== Proteins co-purifying with StrepII-GIGYF2 from spliceostatin A-treated HEK293T cells, compared with mock-transfected controls ==

Spliceostatin A inhibits the SF3B splicing factor. As a result, unspliced and premature-stop-containing mRNAs reach the cytoplasm, where they become targets of nonsense-mediated decay. HEK293T cells co-expressing EIF4E2 and StrepII-tagged GIGYF2, a translational repressor pair, were treated with spliceostatin A, and the complex was purified on Strep-Tactin beads. The purification is compared with one from mock-transfected cells.

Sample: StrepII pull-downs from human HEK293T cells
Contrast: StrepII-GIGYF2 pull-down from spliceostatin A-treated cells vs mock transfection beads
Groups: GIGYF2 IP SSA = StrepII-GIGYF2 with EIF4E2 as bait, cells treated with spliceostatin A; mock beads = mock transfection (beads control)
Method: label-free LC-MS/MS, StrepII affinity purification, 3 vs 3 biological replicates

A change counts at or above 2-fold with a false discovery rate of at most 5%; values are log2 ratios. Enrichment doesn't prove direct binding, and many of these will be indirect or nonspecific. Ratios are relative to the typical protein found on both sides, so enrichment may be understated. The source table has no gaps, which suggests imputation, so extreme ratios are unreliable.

Of 710 proteins tested, 171 were enriched.

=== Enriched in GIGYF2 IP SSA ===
Gene	Protein	Log2 fold change	Consistent replicates
GIGYF2	GRB10-interacting GYF protein 2	+7.6	3/3
RPL13	Large ribosomal subunit protein eL13	+6.8	3/3
RPL36A/RPL36AL	Large ribosomal subunit protein eL42	+6.7	3/3
RPS6	Small ribosomal subunit protein eS6	+6.2	3/3
RPL35	Large ribosomal subunit protein uL29	+6.1	3/3
RPL34	Large ribosomal subunit protein eL34	+6.1	3/3
RPS7	Small ribosomal subunit protein eS7	+5.9	3/3
RPL29	Large ribosomal subunit protein eL29	+5.8	3/3
G3BP2	Ras GTPase-activating protein-binding protein 2	+5.7	3/3
RBM14	RNA-binding protein 14	+5.6	3/3
RPL15	Large ribosomal subunit protein eL15	+5.4	3/3
RPL36	Large ribosomal subunit protein eL36	+5.4	3/3
RPS26/RPS26P11	Small ribosomal subunit protein eS26	+5.2	3/3
RPL8	Large ribosomal subunit protein uL2	+5.1	3/3
RPS18	Small ribosomal subunit protein uS13	+5.1	3/3
RPS13	Small ribosomal subunit protein uS15	+5.1	3/3
RPL17	Large ribosomal subunit protein uL22	+5.1	3/3
RPL10A	Large ribosomal subunit protein uL1	+5.1	3/3
NPM1	Nucleophosmin	+5.0	3/3
YWHAB	14-3-3 protein beta/alpha	+5.0	3/3
RPS15	Small ribosomal subunit protein uS19	+5.0	3/3
RPS9	Small ribosomal subunit protein uS4	+4.9	3/3
IGF2BP1	Insulin-like growth factor 2 mRNA-binding protein 1	+4.9	3/3
RPL27	Large ribosomal subunit protein eL27	+4.9	3/3
PABPC4	Polyadenylate-binding protein 4	+4.9	3/3
RPS15A	Small ribosomal subunit protein uS8	+4.9	3/3
EIF4E2	Eukaryotic translation initiation factor 4E type 2	+4.8	3/3
RPL5	Large ribosomal subunit protein uL18	+4.8	3/3
RPL19	Large ribosomal subunit protein eL19	+4.8	3/3
SNRPD3	Small nuclear ribonucleoprotein Sm D3	+4.7	3/3
RPS24	Small ribosomal subunit protein eS24	+4.7	3/3
RPL18	Large ribosomal subunit protein eL18	+4.6	3/3
PA2G4	Proliferation-associated protein 2G4	+4.6	3/3
NONO	Non-POU domain-containing octamer-binding protein	+4.6	3/3
RPL37A	Large ribosomal subunit protein eL43	+4.5	3/3
RPL22	Large ribosomal subunit protein eL22	+4.5	3/3
RPL13A	Large ribosomal subunit protein uL13	+4.5	3/3
YWHAG	14-3-3 protein gamma	+4.5	3/3
RPL14	Large ribosomal subunit protein eL14	+4.4	3/3
SNRPD2	Small nuclear ribonucleoprotein Sm D2	+4.4	3/3
RPL32	Large ribosomal subunit protein eL32	+4.4	3/3
U2AF2	Splicing factor U2AF 65 kDa subunit	+4.4	3/3
FUS	RNA-binding protein FUS	+4.4	3/3
RPL7A	Large ribosomal subunit protein eL8	+4.4	3/3
SFPQ	Splicing factor, proline- and glutamine-rich	+4.3	3/3
RPL18A	Large ribosomal subunit protein eL20	+4.3	3/3
RPSA	Small ribosomal subunit protein uS2	+4.2	3/3
RPS3	Small ribosomal subunit protein uS3	+4.2	3/3
RPS2	Small ribosomal subunit protein uS5	+4.2	3/3
RPS4X/RPS4Y2	Small ribosomal subunit protein eS4, X isoform	+4.1	3/3
RPL10	Large ribosomal subunit protein uL16	+4.1	3/3
YWHAH	14-3-3 protein eta	+4.0	3/3
RPLP0/RPLP0P6	Large ribosomal subunit protein uL10	+4.0	3/3
RPS17	Small ribosomal subunit protein eS17	+3.9	3/3
RPL7	Large ribosomal subunit protein uL30	+3.9	3/3
RPS16	Small ribosomal subunit protein uS9	+3.9	3/3
LRPPRC	Leucine-rich PPR motif-containing protein, mitochondrial	+3.9	3/3
SNRNP70	U1 small nuclear ribonucleoprotein 70 kDa	+3.9	3/3
PABPC1/PABPC3	Polyadenylate-binding protein 1	+3.9	3/3
PYCR2	Pyrroline-5-carboxylate reductase 2	+3.8	3/3
PYCR1	Pyrroline-5-carboxylate reductase 1, mitochondrial	+3.8	3/3
SNRPF	Small nuclear ribonucleoprotein F	+3.7	3/3
RPL12	Large ribosomal subunit protein uL11	+3.7	3/3
RPL4	Large ribosomal subunit protein uL4	+3.6	3/3
EIF3C/EIF3CL	Eukaryotic translation initiation factor 3 subunit C	+3.6	3/3
CAPRIN1	Caprin-1	+3.6	3/3
RPL27A	Large ribosomal subunit protein uL15	+3.6	3/3
RPL24	Large ribosomal subunit protein eL24	+3.5	3/3
EIF3D	Eukaryotic translation initiation factor 3 subunit D	+3.5	3/3
HNRNPA2B1	Heterogeneous nuclear ribonucleoproteins A2/B1	+3.5	3/3
SNRPA	U1 small nuclear ribonucleoprotein A	+3.5	3/3
RPS27	Small ribosomal subunit protein eS27	+3.5	3/3
MDN1	Midasin	+3.4	3/3
RPS23	Small ribosomal subunit protein uS12	+3.4	3/3
EIF3L	Eukaryotic translation initiation factor 3 subunit L	+3.3	3/3
STAU1	Double-stranded RNA-binding protein Staufen homolog 1	+3.3	3/3
RPS3A	Small ribosomal subunit protein eS1	+3.3	3/3
FXR1	RNA-binding protein FXR1	+3.2	3/3
RPL9	Large ribosomal subunit protein uL6	+3.2	3/3
RPL21	Large ribosomal subunit protein eL21	+3.2	3/3
YWHAQ	14-3-3 protein theta	+3.2	3/3
EIF3A	Eukaryotic translation initiation factor 3 subunit A	+3.2	3/3
RBMX	RNA-binding motif protein, X chromosome	+3.2	3/3
SRP14	Signal recognition particle 14 kDa protein	+3.2	3/3
EEF2	Elongation factor 2	+3.1	3/3
HNRNPU	Heterogeneous nuclear ribonucleoprotein U	+3.1	3/3
RPL30	Large ribosomal subunit protein eL30	+3.0	3/3
FARSB	Phenylalanine--tRNA ligase beta subunit	+3.0	3/3
DDX3X/DDX3Y	ATP-dependent RNA helicase DDX3X	+3.0	3/3
ELAVL1	ELAV-like protein 1	+3.0	3/3
SND1	Staphylococcal nuclease domain-containing protein 1	+3.0	3/3
RPS10/RPS10P5	Small ribosomal subunit protein eS10	+2.9	3/3
EIF3I	Eukaryotic translation initiation factor 3 subunit I	+2.8	3/3
RPL6	Large ribosomal subunit protein eL6	+2.7	3/3
RPS11	Small ribosomal subunit protein uS17	+2.7	3/3
HNRNPA1	Heterogeneous nuclear ribonucleoprotein A1	+2.6	3/3
LARP1	La-related protein 1	+2.6	3/3
ILF3	Interleukin enhancer-binding factor 3	+2.6	3/3
HNRNPD	Heterogeneous nuclear ribonucleoprotein D0	+2.5	3/3
EIF3H	Eukaryotic translation initiation factor 3 subunit H	+2.5	3/3
UPF1	Regulator of nonsense transcripts 1	+2.5	3/3
ILF2	Interleukin enhancer-binding factor 2	+2.5	3/3
U2SURP	U2 snRNP-associated SURP motif-containing protein	+2.4	3/3
RPL3	Large ribosomal subunit protein uL3	+2.4	3/3
SNRPB/SNRPN	Small nuclear ribonucleoprotein-associated proteins B and B'	+2.3	3/3
DHX9	ATP-dependent RNA helicase A	+2.3	3/3
SMC1A	Structural maintenance of chromosomes protein 1A	+2.3	3/3
TUBB4B/TUBB4A/TUBB8	Tubulin beta-4B chain	+2.2	3/3
PRRC2C	Protein PRRC2C	+2.2	3/3
HNRNPL	Heterogeneous nuclear ribonucleoprotein L	+2.2	3/3
DDX17	Probable ATP-dependent RNA helicase DDX17	+2.2	3/3
HNRNPAB	Heterogeneous nuclear ribonucleoprotein A/B	+2.2	3/3
EIF5B	Eukaryotic translation initiation factor 5B	+2.2	3/3
CHLSN	Protein cholesin	+2.2	3/3
EIF4B	Eukaryotic translation initiation factor 4B	+2.2	3/3
PARP1	Poly [ADP-ribose] polymerase 1	+2.1	3/3
DDX1	ATP-dependent RNA helicase DDX1	+2.1	3/3
EIF3B	Eukaryotic translation initiation factor 3 subunit B	+2.1	3/3
MTHFD1	C-1-tetrahydrofolate synthase, cytoplasmic	+2.1	3/3
HNRNPR	Heterogeneous nuclear ribonucleoprotein R	+2.1	3/3
EXOSC6	Exosome complex component MTR3	+2.1	3/3
FMR1	Fragile X messenger ribonucleoprotein 1	+1.9	3/3
EIF3F	Eukaryotic translation initiation factor 3 subunit F	+1.9	3/3
SNRPE	Small nuclear ribonucleoprotein E	+1.9	3/3
IGF2BP2	Insulin-like growth factor 2 mRNA-binding protein 2	+1.9	3/3
PRPF19	Pre-mRNA-processing factor 19	+1.8	3/3
PRKRA	Interferon-inducible double-stranded RNA-dependent protein kinase activator A	+1.8	3/3
LUC7L2	Putative RNA-binding protein Luc7-like 2	+1.8	3/3
EXOSC4	Exosome complex component RRP41	+1.8	3/3
POLR1A	DNA-directed RNA polymerase I subunit RPA1	+1.8	3/3
SNRPC	U1 small nuclear ribonucleoprotein C	+1.8	3/3
TUBB/TUBB2B/TUBB2A	Tubulin beta chain	+1.8	3/3
TRMT6	tRNA (adenine(58)-N(1))-methyltransferase non-catalytic subunit TRM6	+1.7	3/3
SRSF3	Serine/arginine-rich splicing factor 3	+1.7	3/3
FAM120A	Constitutive coactivator of PPAR-gamma-like protein 1	+1.7	3/3
IGF2BP3	Insulin-like growth factor 2 mRNA-binding protein 3	+1.7	3/3
SSRP1	FACT complex subunit SSRP1	+1.7	3/3
GEMIN5	Gem-associated protein 5	+1.7	3/3
RUVBL2	RuvB-like 2	+1.6	3/3
DECR1	2,4-dienoyl-CoA reductase [(3E)-enoyl-CoA-producing], mitochondrial	+1.6	3/3
SRPK1	SRSF protein kinase 1	+1.6	3/3
PRKDC	DNA-dependent protein kinase catalytic subunit	+1.5	3/3
EIF3E	Eukaryotic translation initiation factor 3 subunit E	+1.5	3/3
DARS1	Aspartate--tRNA ligase, cytoplasmic	+1.5	3/3
RBM4/RBM4B	RNA-binding protein 4	+1.5	3/3
TRMT1L	tRNA (guanine(27)-N(2))-dimethyltransferase	+1.5	3/3
EIF3K	Eukaryotic translation initiation factor 3 subunit K	+1.5	3/3
USP9X	Ubiquitin carboxyl-terminal hydrolase 9X	+1.5	3/3
FXR2	RNA-binding protein FXR2	+1.5	3/3
HNRNPK	Heterogeneous nuclear ribonucleoprotein K	+1.4	3/3
CCT7	T-complex protein 1 subunit eta	+1.4	3/3
CKMT1A	Creatine kinase U-type, mitochondrial	+1.4	3/3
USP10	Ubiquitin carboxyl-terminal hydrolase 10	+1.4	3/3
ABCE1	ATP-binding cassette sub-family E member 1	+1.3	3/3
CCT8	T-complex protein 1 subunit theta	+1.3	3/3
RFC3	Replication factor C subunit 3	+1.3	3/3
EIF2S3/EIF2S3B	Eukaryotic translation initiation factor 2 subunit 3	+1.3	3/3
EIF4A1	Eukaryotic initiation factor 4A-I	+1.3	3/3
PCBP1	Poly(rC)-binding protein 1	+1.3	3/3
DDX5	Probable ATP-dependent RNA helicase DDX5	+1.3	3/3
SNRNP200	U5 small nuclear ribonucleoprotein 200 kDa helicase	+1.3	3/3
SRP72	Signal recognition particle subunit SRP72	+1.3	3/3
HSP90AA1	Heat shock protein HSP 90-alpha	+1.3	3/3
EIF3J	Eukaryotic translation initiation factor 3 subunit J	+1.3	3/3
RPL23	Large ribosomal subunit protein uL14	+1.2	3/3
DHX57	Putative ATP-dependent RNA helicase DHX57	+1.2	3/3
SUPT16H	FACT complex subunit SPT16	+1.1	3/3
TOP2A	DNA topoisomerase 2-alpha	+1.1	3/3
HNRNPUL1	Heterogeneous nuclear ribonucleoprotein U-like protein 1	+1.1	3/3
PRPF8	Pre-mRNA-processing-splicing factor 8	+1.1	3/3
FARSA	Phenylalanine--tRNA ligase alpha subunit	+1.0	3/3

As in untreated cells, ribosomal proteins dominate the co-purifying set. RNA-binding proteins such as G3BP2, IGF2BP1, RBM14 and PABPC4 and the small nuclear ribonucleoproteins SNRPB and SNRPE are also recovered. EIF4E2 was overexpressed from the bait plasmid.